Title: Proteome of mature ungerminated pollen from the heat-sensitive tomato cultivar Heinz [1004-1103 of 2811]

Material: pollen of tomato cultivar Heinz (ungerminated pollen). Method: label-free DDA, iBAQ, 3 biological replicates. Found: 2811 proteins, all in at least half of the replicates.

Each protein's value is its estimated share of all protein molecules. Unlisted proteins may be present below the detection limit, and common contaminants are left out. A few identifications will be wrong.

1004. LOC109001020 Solyc01g008820.3.1 signal peptide peptidase-like (AHRD V3.3 *** A0A2I4FPX2_9ROSI) from Juglans regia; 74 ppm, found in 2 of 3
1005. CQW23_32827 Solyc06g073330.4.1 Lysine--tRNA ligase (AHRD V3.3 *** A0A2G2V3J7_CAPBA) from Capsicum baccatum; 74 ppm
1006. T459_30025 Solyc11g005220.2.1 AP complex subunit sigma (AHRD V3.3 *** A0A2G2Y783_CAPAN) from Capsicum annuum; 74 ppm, found in 2 of 3
1007. A0A2I0WQV8 Solyc01g097880.4.1 tRNA-specific adenosine deaminase, chloroplastic (AHRD V3.3 *** A0A2I0WQV8_9ASPA) from Dendrobium catenatum; 74 ppm
1008. MTE17.27 Solyc09g090520.3.1 RNA-binding (RRM/RBD/RNP motifs) family protein (AHRD V3.3 *-* F4K4W6_ARATH) from Arabidopsis thaliana; 73 ppm
1009. Solyc07g042250.3.1chaperonin.1 Solyc07g042250.3.1 chaperonin .1; 73 ppm, found in 2 of 3
1010. CQW23_30232 Solyc03g097390.3.1 Acyl-[acyl-carrier-protein] hydrolase (AHRD V3.3 *** A0A2G2VB33_CAPBA) from Capsicum baccatum; 73 ppm
1011. BVC80_8607g18 Solyc02g082450.3.1 Auxin efflux carrier (AHRD V3.3 *** A0A200PYL2_9MAGN) from Macleaya cordata; 73 ppm
1012. A0A2G3CXG1 Solyc03g097290.4.1 Alanine--tRNA ligase (AHRD V3.11 *** tr; 73 ppm
1013. CQW23_18229 Solyc10g007780.3.1 Transcription factor PAR2 (AHRD V3.3 *** A0A2G2WG50_CAPBA) from Capsicum baccatum; 73 ppm
1014. A0A2G3DGA1 Solyc01g009990.3.1 Peptidyl-prolyl cis-trans isomerase (AHRD V3.3 *** A0A2G3DGA1_CAPCH); 72 ppm
1015. E5GCJ4 Solyc01g057700.1.1 Calcium-dependent protein kinase (AHRD V3.3 *** E5GCJ4_CUCME) from Cucumis melo; 72 ppm, found in 2 of 3
1016. Solyc10g081120.3.1alpha-L-arabinofuranos Solyc10g081120.3.1 alpha-L-arabinofuranosidase; 71 ppm
1017. T459_30149 Solyc12g038970.3.1 Agmatine deiminase (AHRD V3.3 *** A0A1U8EXZ9_CAPAN) from Capsicum annuum; 71 ppm, found in 2 of 3
1018. PAP1 Solyc01g110060.3.1 Purple acid phosphatase (AHRD V3.3 *** A0A0C5AJS1_SOLLC) from Solanum lycopersicum; 71 ppm, found in 2 of 3
1019. CQW23_00062 Solyc08g081320.3.1 Beta-adaptin-like protein (AHRD V3.3 *** A0A2G2XJQ8_CAPBA) from Capsicum baccatum; 71 ppm
1020. T459_17119 Solyc06g065950.4.1 Vesicle-associated membrane protein (AHRD V3.3 *** A0A1U8GUV8_CAPAN) from Capsicum annuum; 70 ppm
1021. T459_17866 Solyc06g072140.4.1 Serine/threonine-protein phosphatase (AHRD V3.3 *** A0A1U8HAQ4_CAPAN) from Capsicum annuum; 70 ppm, found in 2 of 3
1022. A0A2G3CYH4 Solyc03g113030.5.1 Aldose 1-epimerase (AHRD V3.11 *** tr; 70 ppm, found in 2 of 3
1023. L195_g015313 Solyc12g036400.1.1 Core-2 i-branching beta-n-acetylglucosaminyltransferase family protein (AHRD V3.3 *** A0A2K3MN76_TRIPR) from Trifolium pratense; 69 ppm, found in 2 of 3
1024. Solyc03g118270.1.1GDP-mannose4 Solyc03g118270.1.1 GDP-mannose 4,6-dehydratase (AHRD V3.3 *** A0A2G3CZP5_CAPCH); 69 ppm
1025. Solyc01g098910.3.1Peroxisomaladeninenucl Solyc01g098910.3.1 Peroxisomal adenine nucleotide carrier.1; 69 ppm, found in 2 of 3
1026. Solyc08g078400.3.1peroxisomalacyl-CoAoxi Solyc08g078400.3.1 peroxisomal acyl-CoA oxidase 1B; 69 ppm, found in 2 of 3
1027. A0A2G3D7Y7 Solyc02g085050.3.1 Soluble inorganic pyrophosphatase (AHRD V3.3 *** A0A2G3D7Y7_CAPCH); 69 ppm, found in 2 of 3
1028. CTI12_AA112230 Solyc10g081310.2.1 Histidine triad (HIT) protein (AHRD V3.3 *** A0A2U1PU92_ARTAN) from Artemisia annua; 69 ppm, found in 2 of 3
1029. LOC109007375 Solyc09g008610.4.1 ER membrane protein complex subunit 1-like (AHRD V3.3 *** A0A2I4GFA7_9ROSI) from Juglans regia; 69 ppm, found in 2 of 3
1030. Solyc06g066600.3.1plastidicglucosetransl Solyc06g066600.3.1 plastidic glucose translocator 2; 69 ppm, found in 2 of 3
1031. Solyc10g005820.3.1Farnesylpyrophosphates Solyc10g005820.3.1 Farnesyl pyrophosphate synthase 2; 68 ppm
1032. Solyc11g069690.3.1Proteindisulfide-isome Solyc11g069690.3.1 Protein disulfide-isomerase 5.1; 68 ppm, found in 2 of 3
1033. Solyc10g078930.2.1Activatorof90kDaheatsh Solyc10g078930.2.1 Activator of 90 kDa heat shock protein ATPase-like protein.1; 68 ppm, found in 2 of 3
1034. CQW23_09306 Solyc03g005730.4.1 3-isopropylmalate dehydratase large subunit (AHRD V3.3 *** A0A2G2WWL6_CAPBA) from Capsicum baccatum; 68 ppm
1035. LOC100283400 Solyc04g051830.5.1 Developmentally-regulated GTP-binding protein 1 (AHRD V3.11 *** tr from Zea mays; 68 ppm
1036. Solyc01g095200.3.1proteinaseinhibitor2 Solyc01g095200.3.1 proteinase inhibitor 2; 67 ppm, found in 2 of 3
1037. B6TA88 Solyc09g090720.3.1 26S proteasome non-ATPase regulatory subunit 13 (AHRD V3.3 *** B6TA88_MAIZE) from Zea mays; 67 ppm, found in 2 of 3
1038. A0A2G3BQA7 Solyc08g005410.3.1 Protein ENHANCED DISEASE RESISTANCE 2-like (AHRD V3.3 *** A0A2G3BQA7_CAPCH); 67 ppm
1039. LOC102581844 Solyc05g055280.2.1 Ferredoxin (AHRD V3.3 *** M1C599_SOLTU) from Solanum lycopersicum; 67 ppm, found in 2 of 3
1040. CQW23_31827 Solyc06g071700.1.1 Amine oxidase (AHRD V3.3 *** A0A2G2V6E4_CAPBA) from Capsicum baccatum; 67 ppm
1041. CQW23_14609 Solyc06g060250.3.1 Aldehyde dehydrogenase (AHRD V3.3 *** A0A2G2WJP7_CAPBA) from Capsicum baccatum; 67 ppm, found in 2 of 3
1042. Solyc11g069410.2.1zincfinger%2CC3HC4type Solyc11g069410.2.1 zinc finger%2C C3HC4 type family protein (AHRD V3.3 *** AT2G28430.1); 67 ppm
1043. Solyc07g007570.1.1Unknownprotein Solyc07g007570.1.1 Unknown protein; 67 ppm, found in 2 of 3
1044. Solyc08g044410.1.1sacIhomologydomain-con Solyc08g044410.1.1 sacI homology domain-containing protein / WW domain-containing protein (AHRD V3.3 *-* AT3G59770.3); 67 ppm, found in 2 of 3
1045. Solyc03g006490.3.1Stem-specificproteinTS Solyc03g006490.3.1 Stem-specific protein TSJ.1; 66 ppm
1046. 2-Cys PRx Solyc10g082030.2.1 Peroxiredoxin (AHRD V3.3 *** Q9FE12_PHAVU) from Phaseolus vulgaris; 66 ppm, found in 2 of 3
1047. CEY00_Acc06983 Solyc01g108310.4.1 La-related protein like (AHRD V3.3 *** A0A2R6RH75_ACTCH) from Actinidia chinensis; 66 ppm
1048. T459_18413 Solyc06g082580.4.1 Eukaryotic translation initiation factor 2 subunit beta (AHRD V3.3 *** A0A1U8H294_CAPAN) from Capsicum annuum; 66 ppm, found in 2 of 3
1049. B0I26_1166 Solyc12g042060.3.1 ATP-dependent Clp protease ATP-binding subunit ClpC (AHRD V3.3 *** A0A327YAA3_9BACI) from Paranoxybacillus vitaminiphilus; 66 ppm
1050. T459_27233 Solyc05g013130.3.1 Transmembrane emp24 domain-containing protein p24delta9 (AHRD V3.3 *** A0A2G2YDC2_CAPAN) from Capsicum annuum; 66 ppm, found in 2 of 3
1051. CQW23_16873 Solyc07g014700.4.1 Dolichyl-diphosphooligosaccharide--protein glycosyltransferase subunit 2 (AHRD V3.3 *** A0A2G2WC86_CAPBA) from Capsicum baccatum; 66 ppm, found in 2 of 3
1052. Solyc01g091650.3.1COP9signalosomecomplex Solyc01g091650.3.1 COP9 signalosome complex subunit.1; 66 ppm, found in 2 of 3
1053. L195_g014359 Solyc01g103750.5.1 ATP phosphoribosyltransferase (AHRD V3.11 *** tr from Trifolium pratense; 66 ppm, found in 2 of 3
1054. At1g33490 Solyc06g064450.3.1 E3 ubiquitin-protein ligase (AHRD V3.3 *** Q9C803_ARATH) from Arabidopsis thaliana; 65 ppm, found in 2 of 3
1055. T459_31727 Solyc01g108660.4.1 N-acetyl-gamma-glutamyl-phosphate reductase (AHRD V3.3 *** A0A1U8E8L1_CAPAN) from Capsicum annuum; 65 ppm, found in 2 of 3
1056. T459_19873 Solyc07g049360.3.1 Small ubiquitin-related modifier (AHRD V3.3 *** A0A1U8FER0_CAPAN) from Capsicum annuum; 65 ppm, found in 2 of 3
1057. L195_g005645 Solyc12g095960.3.1 RNA-binding KH domain protein (AHRD V3.3 *-* A0A2K3P1D4_TRIPR) from Trifolium pratense; 65 ppm
1058. G1XXB6 Solyc01g100410.3.1 Iron-sulfur cluster insertion protein erpA (AHRD V3.3 *** G1XXB6_9PROT); 65 ppm
1059. CTI12_AA588910 Solyc04g082780.3.1 NAD(P)-binding Rossmann-fold superfamily protein (AHRD V3.3 *** A0A2U1KKT7_ARTAN) from Artemisia annua; 65 ppm, found in 2 of 3
1060. LC_TR18227_c0_g1_i1_g.61659 Solyc01g108150.3.1 Zinc-binding alcohol dehydrogenase domain-containing protein 2 (AHRD V3.3 *** A0A1J3FLM3_NOCCA) from Noccaea caerulescens; 65 ppm
1061. T459_34488 Solyc07g009320.3.1 Mitochondrial outer membrane import complex protein METAXIN (AHRD V3.3 *** A0A2G2XVX3_CAPAN) from Capsicum annuum; 64 ppm
1062. SPS Solyc08g042000.3.1 Sucrose phosphate synthase (AHRD V3.3 *** I7EKT3_LITCN) from Litchi chinensis; 64 ppm
1063. CQW23_20383 Solyc01g103120.3.1 Dynamin-2B (AHRD V3.3 *** A0A2G2W8L1_CAPBA) from Capsicum baccatum; 64 ppm
1064. A0A2G3CG93 Solyc05g026310.4.1 Derlin (AHRD V3.3 *** A0A2G3CG93_CAPCH); 64 ppm
1065. Solyc03g116990.1.1Proteintransportprotei Solyc03g116990.1.1 Protein transport protein Sec.1; 64 ppm
1066. CTI12_AA205540 Solyc09g066420.3.1 Ypt/Rab-GAP domain of gyp1p superfamily protein (AHRD V3.3 *** A0A2U1P1B5_ARTAN) from Artemisia annua; 64 ppm
1067. LC_TR14231_c0_g1_i1_g.48925 Solyc06g076980.4.1 O-glucosyltransferase rumi (AHRD V3.3 *** A0A1J3EAC8_NOCCA) from Noccaea caerulescens; 63 ppm
1068. CTI12_AA056160 Solyc06g068030.3.1 Trafficking protein particle complex subunit 2 (AHRD V3.3 *** A0A2U1Q9U5_ARTAN) from Artemisia annua; 63 ppm
1069. PKv Solyc12g017390.3.1 Viroid symptom modulation protein (AHRD V3.3 *** Q9M728_SOLLC) from Solanum lycopersicum; 63 ppm, found in 2 of 3
1070. A0A1S6YG40 Solyc05g055310.3.1 Heavy metal transport protein (AHRD V3.3 *-* A0A1S6YG40_PHAEQ) from Phalaenopsis equestris; 63 ppm
1071. CQW23_06556 Solyc12g008360.2.1 Dolichyl-diphosphooligosaccharide--protein glycosyltransferase subunit STT3A (AHRD V3.3 *** A0A2G2X3M2_CAPBA) from Capsicum baccatum; 63 ppm
1072. BVC80_155g10 Solyc10g006850.4.1 Arf GTPase activating protein (AHRD V3.3 *** A0A200RBV9_9MAGN) from Macleaya cordata; 63 ppm, found in 2 of 3
1073. A0A2G2ZYL4 Solyc03g083610.4.1 UMP-CMP kinase (AHRD V3.3 *** A0A2G2ZYL4_CAPAN),Pfam:PF00406 from Capsicum annuum; 62 ppm, found in 2 of 3
1074. CQW23_00435 Solyc08g079260.3.1 TPR repeat-containing thioredoxin TDX (AHRD V3.3 *-* A0A2G2XKR1_CAPBA) from Capsicum baccatum; 62 ppm
1075. L195_g011922 Solyc06g082500.3.1 Nucleotide/sugar transporter family protein (AHRD V3.3 *** A0A2K3PIW2_TRIPR) from Trifolium pratense; 62 ppm, found in 2 of 3
1076. L195_g034492 Solyc03g121360.1.1 Charged multivesicular body protein 1-like (AHRD V3.3 *** A0A2K3LIZ7_TRIPR) from Trifolium pratense; 62 ppm
1077. Solyc05g010290.3.1triggerfactor(AHRDV3.3 Solyc05g010290.3.1 trigger factor (AHRD V3.3 *** AT3G25545.1); 62 ppm, found in 2 of 3
1078. Solyc01g066840.3.140SribosomalproteinS.1 Solyc01g066840.3.1 40S ribosomal protein S.1; 62 ppm
1079. CCACVL1_24287 Solyc05g013700.4.1 Plant specific eukaryotic initiation factor 4B (AHRD V3.3 *** A0A1R3GQ54_COCAP) from Corchorus capsularis; 62 ppm
1080. A0A2U1Q5B6 Solyc01g094550.3.1 Acyl-CoA thioesterase family protein (AHRD V3.3 *** A0A2U1Q5B6_ARTAN),Pfam:PF13622 from Artemisia annua; 62 ppm
1081. Solyc01g049960.4.1chromosome-associatedk Solyc01g049960.4.1 chromosome-associated kinesin (AHRD V3.3 *** AT4G26410.1); 61 ppm
1082. CTI12_AA291750 Solyc01g103100.3.1 NAD(P)-binding Rossmann-fold superfamily protein (AHRD V3.3 *** A0A2U1N9F9_ARTAN) from Artemisia annua; 61 ppm
1083. LOC108983829 Solyc01g098880.3.1 serine--tRNA ligase-like (AHRD V3.3 *** A0A2I4DVH0_9ROSI) from Juglans regia; 61 ppm
1084. A0A2G3BHB1 Solyc10g081060.2.1 Syntaxin (AHRD V3.3 *** A0A2G3BHB1_CAPCH); 61 ppm, found in 2 of 3
1085. Solyc12g098420.3.1UBXdomain-containingpr Solyc12g098420.3.1 UBX domain-containing protein.1; 61 ppm
1086. A8MR72 Solyc06g031690.4.1 Ankyrin repeat family protein (AHRD V3.3 *** A8MR72_ARATH),Pfam:PF13857 from Arabidopsis thaliana; 61 ppm, found in 2 of 3
1087. A0A2G2V0C5 Solyc12g094450.3.1 Enoyl-CoA hydratase 2, peroxisomal (AHRD V3.3 *** A0A2G2V0C5_CAPBA) from Capsicum baccatum; 61 ppm
1088. L195_g009223 Solyc07g064510.3.1 RNA-binding protein (AHRD V3.3 *** A0A2K3PBB6_TRIPR) from Trifolium pratense; 60 ppm
1089. Solyc01g067750.3.1dehydroquinatedehydrat Solyc01g067750.3.1 dehydroquinate dehydratase/shikimate:NADP oxidoreductase; 60 ppm
1090. A0A2G3AY61 Solyc06g060790.1.1 3-isopropylmalate dehydratase small subunit 3 (AHRD V3.3 *** A0A2G3AY61_CAPCH); 60 ppm
1091. T459_24152 Solyc12g006820.1.1 3-ketoacyl-CoA synthase (AHRD V3.3 *** A0A1U8E9S6_CAPAN) from Capsicum annuum; 60 ppm, found in 2 of 3
1092. A0A2G3CYI8 Solyc03g113150.3.1 Pectate lyase (AHRD V3.3 *** A0A2G3CYI8_CAPCH); 60 ppm
1093. T459_23466 Solyc12g005920.2.1 Fimbrin-4 (AHRD V3.3 *** A0A2G2YSR9_CAPAN) from Capsicum annuum; 59 ppm
1094. Solyc07g056140.3.1ADP-glucosepyrophospho Solyc07g056140.3.1 ADP-glucose pyrophosphorylase small subunit; 59 ppm
1095. Solyc03g097270.3.1cystatin9 Solyc03g097270.3.1 cystatin 9; 59 ppm
1096. CTI12_AA529650 Solyc03g006870.3.1 Phosphoglucomutase protein (AHRD V3.3 *** A0A2U1KZG8_ARTAN) from Artemisia annua; 59 ppm, found in 2 of 3
1097. SCP2 Sterol carrier protein 2 from Arabidopsis thaliana; 58 ppm, found in 2 of 3
1098. Solyc04g076090.3.1glucose-6-phosphateiso Solyc04g076090.3.1 glucose-6-phosphate isomerase; 58 ppm
1099. T459_05543 Solyc02g078120.2.1 Eukaryotic translation initiation factor 3 subunit D (AHRD V3.3 *** A0A1U8FKT0_CAPAN) from Capsicum annuum; 58 ppm
1100. CQW23_22214 Solyc09g082520.3.1 40S ribosomal protein S3a (AHRD V3.3 *-* A0A2G2W0A0_CAPBA) from Capsicum baccatum; 58 ppm, found in 2 of 3
1101. T459_11674 Solyc03g044430.3.1 Nicotinate phosphoribosyltransferase (AHRD V3.3 *** A0A1U8GGJ3_CAPAN) from Capsicum annuum; 58 ppm
1102. CTI12_AA567160 Solyc04g074940.5.1 Target SNARE coiled-coil-like domain-containing protein (AHRD V3.11 *** tr from Artemisia annua; 58 ppm
1103. A0A2G3ATJ4 Solyc10g006490.3.1 Trafficking protein particle complex subunit (AHRD V3.3 *** A0A2G3ATJ4_CAPCH); 58 ppm